## Protein composition of human cerebrospinal fluid from Parkinson's disease patients and controls (rows 1–260 of 1563)

Cerebrospinal fluid was collected by lumbar puncture from people with Parkinson's disease and from control individuals in one clinical cohort, and the results here combine both groups. Small volumes were digested without first removing the abundant proteins, and proteins were quantified by data-independent mass spectrometry. CSF bathes the brain and spinal cord, so it carries proteins secreted by brain cells as well as proteins filtered from blood.

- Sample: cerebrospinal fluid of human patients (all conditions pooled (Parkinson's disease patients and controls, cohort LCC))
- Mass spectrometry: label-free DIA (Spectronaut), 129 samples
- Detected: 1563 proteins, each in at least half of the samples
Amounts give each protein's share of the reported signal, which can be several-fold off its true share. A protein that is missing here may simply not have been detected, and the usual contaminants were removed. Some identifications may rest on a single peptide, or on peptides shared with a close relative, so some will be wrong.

- ALB – Albumin [110000 ppm]
- PTGDS – Prostaglandin-H2 D-isomerase [72000 ppm]
- TTR – Transthyretin [34000 ppm]
- CST3 – Cystatin-C [31000 ppm]
- B2M – Beta-2-microglobulin [27000 ppm]
- APOA1 – Apolipoprotein A-I [24000 ppm]
- IGHG2 – Immunoglobulin heavy constant gamma 2 [24000 ppm]
- IGKC – Immunoglobulin kappa constant [24000 ppm]
- APOE – Apolipoprotein E [19000 ppm]
- ORM1 – Alpha-1-acid glycoprotein 1 [19000 ppm]
- SERPINA1 – Alpha-1-antitrypsin [18000 ppm]
- TF – Serotransferrin [17000 ppm]
- APOD – Apolipoprotein D [14000 ppm]
- HPX – Hemopexin [11000 ppm]
- P0DOX5 – Immunoglobulin gamma-1 heavy chain [11000 ppm]
- IGLC3 – Immunoglobulin lambda constant 3 [10000 ppm]
- IGKV3-15 – Immunoglobulin kappa variable 3-15 [8500 ppm]
- IGHV3-73 – Immunoglobulin heavy variable 3-73 [8400 ppm]
- CLU – Clusterin [8000 ppm]
- IGKV4-1 – Immunoglobulin kappa variable 4-1 [6700 ppm]
- APOA2 – Apolipoprotein A-II [5700 ppm]
- GC – Vitamin D-binding protein [5700 ppm]
- NBL1 – Neuroblastoma suppressor of tumorigenicity 1 [5600 ppm]
- ORM2 – Alpha-1-acid glycoprotein 2 [5600 ppm]
- AHSG – Alpha-2-HS-glycoprotein [5500 ppm]
- IGKV3D-11/IGKV3-11 – Immunoglobulin kappa variable 3D-11 [5300 ppm]
- IGLV4-69 – Immunoglobulin lambda variable 4-69 [4800 ppm]
- HP – Haptoglobin [4600 ppm]
- IGHV1-45 – Immunoglobulin heavy variable 1-45 [4600 ppm]
- KNG1 – Kininogen-1 [4500 ppm]
- IGHA1 – Immunoglobulin heavy constant alpha 1 [4400 ppm]
- IGKV3-20 – Immunoglobulin kappa variable 3-20 [4300 ppm]
- P0DOX7 – Immunoglobulin kappa light chain [4300 ppm]
- SERPINF1 – Pigment epithelium-derived factor [4200 ppm]
- THY1 – Thy-1 membrane glycoprotein [4200 ppm]
- UBB/UBC/RPS27A/… – Polyubiquitin-B [4200 ppm]
- P0DOX2 – Immunoglobulin alpha-2 heavy chain [4100 ppm]
- C3 – Complement C3 [3800 ppm]
- A1BG – Alpha-1B-glycoprotein [3800 ppm]
- GSN – Gelsolin [3600 ppm]
- IGKV2-29 – Immunoglobulin kappa variable 2-29 [3600 ppm]
- APOA4 – Apolipoprotein A-IV [3500 ppm]
- SCRG1 – Scrapie-responsive protein 1 [3400 ppm]
- APLP1 – Amyloid beta precursor like protein 1 [3400 ppm]
- SERPING1 – Plasma protease C1 inhibitor [3200 ppm]
- SERPINA3 – Alpha-1-antichymotrypsin [3200 ppm]
- IGKV3D-20 – Immunoglobulin kappa variable 3D-20 [3000 ppm]
- CHGB – Secretogranin-1 [2900 ppm]
- SOD1 – Superoxide dismutase [Cu-Zn] [2900 ppm]
- SERPINC1 – Antithrombin-III [2800 ppm]
- CNDP1 – Beta-Ala-His dipeptidase [2800 ppm]
- AZGP1 – Zinc-alpha-2-glycoprotein [2800 ppm]
- P0DOX8 – Immunoglobulin lambda-1 light chain [2700 ppm]
- SPP1 – Osteopontin [2700 ppm]
- PRNP – Major prion protein [2700 ppm]
- VTN – Vitronectin [2700 ppm]
- CD44 – CD44 antigen [2700 ppm]
- MMP3 – Stromelysin-1 [2600 ppm]
- IGFBP7 – Insulin-like growth factor-binding protein 7 [2600 ppm]
- IGLV4-60 – Immunoglobulin lambda variable 4-60 [2500 ppm]
- LYNX1 – Ly-6/neurotoxin-like protein 1 [2500 ppm]
- C4A – Complement C4-A [2500 ppm]
- TMEM198 – Transmembrane protein 198 [2400 ppm]
- IGLV3-21 – Immunoglobulin lambda variable 3-21 [2300 ppm]
- B4GAT1 – Beta-1,4-glucuronyltransferase 1 [2300 ppm]
- IGKV2-30 – Immunoglobulin kappa variable 2-30 [2300 ppm]
- C1QC – Complement C1q subcomponent subunit C [2300 ppm]
- SOD3 – Extracellular superoxide dismutase [Cu-Zn] [2300 ppm]
- PCSK1N – ProSAAS [2300 ppm]
- DKK3 – Dickkopf-related protein 3 [2300 ppm]
- A2M – Alpha-2-macroglobulin [2300 ppm]
- IGHV3-74 – Immunoglobulin heavy variable 3-74 [2200 ppm]
- KLK6 – Kallikrein-6 [2200 ppm]
- PCDHGC5 – Protocadherin gamma-C5 [2100 ppm]
- FBLN1 – Fibulin-1 [2000 ppm]
- IGKV2-28/IGKV2D-28 – Immunoglobulin kappa variable 2-28 [2000 ppm]
- LAMP2 – Lysosome-associated membrane glycoprotein 2 [2000 ppm]
- OGN – Mimecan [2000 ppm]
- IGHV1-2 – Immunoglobulin heavy variable 1-2 [2000 ppm]
- AGT – Angiotensinogen [1900 ppm]
- ENPP2 – Autotaxin [1900 ppm]
- IGFBP6 – Insulin-like growth factor-binding protein 6 [1900 ppm]
- IGHV3-7 – Immunoglobulin heavy variable 3-7 [1900 ppm]
- RBP4 – Retinol-binding protein 4 [1900 ppm]
- LGALS3BP – Galectin-3-binding protein [1800 ppm]
- C1QA – Complement C1q subcomponent subunit A [1800 ppm]
- LSAMP – Limbic system-associated membrane protein [1800 ppm]
- CLSTN1 – Calsyntenin-1 [1700 ppm]
- LRG1 – Leucine-rich alpha-2-glycoprotein [1700 ppm]
- BCAN – Brevican core protein [1700 ppm]
- SPARCL1 – SPARC-like protein 1 [1700 ppm]
- APP – Amyloid-beta precursor protein [1700 ppm]
- IGHG3 – Immunoglobulin heavy constant gamma 3 [1700 ppm]
- SCG5 – Neuroendocrine protein 7B2 [1700 ppm]
- NCAM1 – Neural cell adhesion molecule 1 [1600 ppm]
- IGHV5-10-1 – Immunoglobulin heavy variable 5-10-1 [1500 ppm]
- PZP – Pregnancy zone protein [1500 ppm]
- HBG1/HBG2 – Hemoglobin subunit gamma-1 [1500 ppm]
- CHGA – Chromogranin-A [1500 ppm]
- NPTXR – Neuronal pentraxin receptor [1500 ppm]
- ATP6AP1 – V-type proton ATPase subunit S1 [1500 ppm]
- EFEMP1 – EGF-containing fibulin-like extracellular matrix protein 1 [1400 ppm]
- IGHV5-51 – Immunoglobulin heavy variable 5-51 [1400 ppm]
- IGLV3-12 – Immunoglobulin lambda variable 3-12 [1400 ppm]
- IGLV3-25 – Immunoglobulin lambda variable 3-25 [1400 ppm]
- APOC1 – Apolipoprotein C-I [1400 ppm]
- SERPINF2 – Alpha-2-antiplasmin [1400 ppm]
- PDZD7 – PDZ domain-containing protein 7 [1400 ppm]
- CLCNKB – Chloride channel protein ClC-Kb [1400 ppm]
- CD14 – Monocyte differentiation antigen CD14 [1300 ppm]
- IGLV8-61 – Immunoglobulin lambda variable 8-61 [1300 ppm]
- EMILIN2 – EMILIN-2 [1300 ppm]
- CLEC3B – Tetranectin [1300 ppm]
- IGHV6-1 – Immunoglobulin heavy variable 6-1 [1300 ppm]
- FN1 – Fibronectin [1200 ppm]
- CP – Ceruloplasmin [1200 ppm]
- SHISA5 – Protein shisa-5 [1200 ppm]
- SCG3 – Secretogranin-3 [1200 ppm]
- PLG – Plasminogen [1200 ppm]
- PLTP – Phospholipid transfer protein [1200 ppm]
- CD59 – CD59 glycoprotein [1200 ppm]
- CHL1 – Neural cell adhesion molecule L1-like protein [1200 ppm]
- CTSD – Cathepsin D [1200 ppm]
- B4GALT2 – Beta-1,4-galactosyltransferase 2 [1100 ppm]
- HRG – Histidine-rich glycoprotein [1100 ppm]
- SEC23IP – SEC23-interacting protein [1100 ppm]
- APOH – Beta-2-glycoprotein 1 [1100 ppm]
- FAM3C – Protein FAM3C [1100 ppm]
- CAPN1 – Calpain-1 catalytic subunit [1100 ppm]
- IGKV3D-15 – Immunoglobulin kappa variable 3D-15 [1100 ppm]
- C1S – Complement C1s subcomponent [1100 ppm]
- FGA – Fibrinogen alpha chain [1000 ppm]
- IGHV3-30/IGHV3-30-5 – Immunoglobulin heavy variable 3-30 [1000 ppm]
- PENK – Proenkephalin-A [1000 ppm]
- CFH – Complement factor H [1000 ppm]
- PDGFB – Platelet-derived growth factor subunit B [990 ppm]
- NRCAM – Neuronal cell adhesion molecule [990 ppm]
- VGF – Neurosecretory protein VGF [980 ppm]
- C1QB – Complement C1q subcomponent subunit B [970 ppm]
- CCK – Cholecystokinin [970 ppm]
- CADM4 – Cell adhesion molecule 4 [970 ppm]
- SERPIND1 – Heparin cofactor 2 [970 ppm]
- FGB – Fibrinogen beta chain [960 ppm]
- CPE – Carboxypeptidase E [960 ppm]
- NELL2 – Protein kinase C-binding protein NELL2 [950 ppm]
- LZTS1 – Leucine zipper putative tumor suppressor 1 [950 ppm]
- IGLV1-51 – Immunoglobulin lambda variable 1-51 [950 ppm]
- IGHV3-49 – Immunoglobulin heavy variable 3-49 [950 ppm]
- SAA4 – Serum amyloid A-4 protein [940 ppm]
- TIMP1 – Metalloproteinase inhibitor 1 [940 ppm]
- CSF1R – Macrophage colony-stimulating factor 1 receptor [930 ppm]
- NTM – Neurotrimin [930 ppm]
- SLIT1 – Slit homolog 1 protein [920 ppm]
- CFB – Complement factor B [910 ppm]
- OMG – Oligodendrocyte-myelin glycoprotein [910 ppm]
- AFM – Afamin [900 ppm]
- BTD – Biotinidase [900 ppm]
- NEGR1 – Neuronal growth regulator 1 [900 ppm]
- NPTX1 – Neuronal pentraxin-1 [880 ppm]
- CRTAC1 – Cartilage acidic protein 1 [870 ppm]
- IGLV7-43 – Immunoglobulin lambda variable 7-43 [850 ppm]
- ITIH4 – Inter-alpha-trypsin inhibitor heavy chain H4 [840 ppm]
- LYZ – Lysozyme C [830 ppm]
- CDH13 – Cadherin-13 [820 ppm]
- CNTN1 – Contactin-1 [800 ppm]
- SERPINA6 – Corticosteroid-binding globulin [800 ppm]
- IGHV4-34 – Immunoglobulin heavy variable 4-34 [790 ppm]
- IGKV1D-33/IGKV1-33 – Immunoglobulin kappa variable 1D-33 [790 ppm]
- IGLV1-47 – Immunoglobulin lambda variable 1-47 [780 ppm]
- MASP1 – Mannan-binding lectin serine protease 1 [780 ppm]
- INAFM2 – Putative transmembrane protein INAFM2 [780 ppm]
- CAPG – Macrophage-capping protein [780 ppm]
- SHISA6 – Protein shisa-6 [760 ppm]
- APOC3 – Apolipoprotein C-III [760 ppm]
- GM2A – Ganglioside GM2 activator [740 ppm]
- CFD – Complement factor D [740 ppm]
- CHI3L1 – Chitinase-3-like protein 1 [740 ppm]
- CD99 – CD99 antigen [730 ppm]
- PIANP – PILR alpha-associated neural protein [730 ppm]
- IGHG4 – Immunoglobulin heavy constant gamma 4 [720 ppm]
- LUM – Lumican [720 ppm]
- PEBP1 – Phosphatidylethanolamine-binding protein 1 [720 ppm]
- PROS1 – Vitamin K-dependent protein S [710 ppm]
- TAC1 – Protachykinin-1 [700 ppm]
- NXPH1 – Neurexophilin-1 [700 ppm]
- ANXA1 – Annexin A1 [700 ppm]
- F2 – Prothrombin [700 ppm]
- INAFM1 – Putative transmembrane protein INAFM1 [690 ppm]
- SEZ6L – Seizure 6-like protein [690 ppm]
- SEZ6L2 – Seizure 6-like protein 2 [690 ppm]
- FGG – Fibrinogen gamma chain [680 ppm]
- FAM174A – Membrane protein FAM174A [680 ppm]
- CBLN1 – Cerebellin-1 [670 ppm]
- NPC2 – NPC intracellular cholesterol transporter 2 [660 ppm]
- GPX3 – Glutathione peroxidase 3 [660 ppm]
- NRXN3 – Neurexin-3-beta [650 ppm]
- C1RL – Complement C1r subcomponent-like protein [650 ppm]
- C1R – Complement C1r subcomponent [650 ppm]
- IGFBP2 – Insulin-like growth factor-binding protein 2 [650 ppm]
- DAG1 – Dystroglycan 1 [640 ppm]
- CDH2 – Cadherin-2 [640 ppm]
- IGHV2-70D – Immunoglobulin heavy variable 2-70D [640 ppm]
- F12 – Coagulation factor XII [630 ppm]
- AMBP – Protein AMBP [630 ppm]
- PGLYRP2 – N-acetylmuramoyl-L-alanine amidase [630 ppm]
- ECRG4 – Augurin [620 ppm]
- LY6H – Lymphocyte antigen 6H [620 ppm]
- HBB – Hemoglobin subunit beta [590 ppm]
- C4B – Complement C4-B [590 ppm]
- GPR37L1 – G-protein coupled receptor 37-like 1 [590 ppm]
- PLXDC2 – Plexin domain-containing protein 2 [580 ppm]
- CADM3 – Cell adhesion molecule 3 [570 ppm]
- CFHR1 – Complement factor H-related protein 1 [570 ppm]
- PCOLCE – Procollagen C-endopeptidase enhancer 1 [550 ppm]
- APLP2 – Amyloid beta precursor like protein 2 [540 ppm]
- PSAP – Prosaposin [540 ppm]
- NTRK2 – BDNF/NT-3 growth factors receptor [530 ppm]
- SST – Somatostatin [530 ppm]
- COL6A1 – Collagen alpha-1(VI) chain [520 ppm]
- C7 – Complement component C7 [520 ppm]
- PEBP4 – Phosphatidylethanolamine-binding protein 4 [510 ppm]
- C9 – Complement component C9 [510 ppm]
- SULF2 – Extracellular sulfatase Sulf-2 [510 ppm]
- HBA1 – Hemoglobin subunit alpha [500 ppm]
- APOM – Apolipoprotein M [500 ppm]
- ECM1 – Extracellular matrix protein 1 [500 ppm]
- SPARC – SPARC [490 ppm]
- PAM – Peptidyl-glycine alpha-amidating monooxygenase [490 ppm]
- SIRPA – Tyrosine-protein phosphatase non-receptor type substrate 1 [490 ppm]
- LYVE1 – Lymphatic vessel endothelial hyaluronic acid receptor 1 [490 ppm]
- CNTN2 – Contactin-2 [480 ppm]
- IGKV1-39/IGKV1D-39 – Immunoglobulin kappa variable 1-39 [480 ppm]
- SERPINA4 – Kallistatin [480 ppm]
- GPR37 – Prosaposin receptor GPR37 [470 ppm]
- SORCS2 – VPS10 domain-containing receptor SorCS2 [460 ppm]
- SCG2 – Secretogranin-2 [460 ppm]
- ISLR – Immunoglobulin superfamily containing leucine-rich repeat protein [460 ppm]
- IGF2 – Insulin-like growth factor 2 [460 ppm]
- CLSTN3 – Calsyntenin-3 [460 ppm]
- SEMA7A – Semaphorin-7A [450 ppm]
- MGP – Matrix Gla protein [450 ppm]
- RARRES2 – Retinoic acid receptor responder protein 2 [450 ppm]
- ITIH2 – Inter-alpha-trypsin inhibitor heavy chain H2 [450 ppm]
- PKM – Pyruvate kinase PKM [440 ppm]
- FMOD – Fibromodulin [440 ppm]
- SEZ6 – Seizure protein 6 homolog [440 ppm]
- CSF1 – Macrophage colony-stimulating factor 1 [440 ppm]
- YIPF3 – Protein YIPF3 [430 ppm]
- COL18A1 – Collagen alpha-1(XVIII) chain [420 ppm]
- CBLN3 – Cerebellin-3 [420 ppm]
- QPCT – Glutaminyl-peptide cyclotransferase [420 ppm]
- LPA – Apolipoprotein(a) [420 ppm]
- C2 – Complement C2 [420 ppm]
- COLEC12 – Collectin-12 [420 ppm]
- HBE1 – Hemoglobin subunit epsilon [410 ppm]
- OMD – Osteomodulin [410 ppm]
- WLS – Protein wntless homolog [410 ppm]
- IGFBP4 – Insulin-like growth factor-binding protein 4 [410 ppm]
- PON1 – Serum paraoxonase/arylesterase 1 [400 ppm]
- VSTM2B – V-set and transmembrane domain-containing protein 2B [400 ppm]

Blood-derived proteins such as albumin, transferrin, immunoglobulins and apolipoprotein A-I lead the list. They sit alongside proteins made largely within the nervous system or its coverings: prostaglandin-H2 D-isomerase (beta-trace), transthyretin from the choroid plexus, cystatin C, and apolipoproteins E and D. Neuronal surface proteins such as APLP1 and Thy-1 also rank high, while levels of blood proteins partly reflect blood–CSF barrier function and any blood admixture during puncture.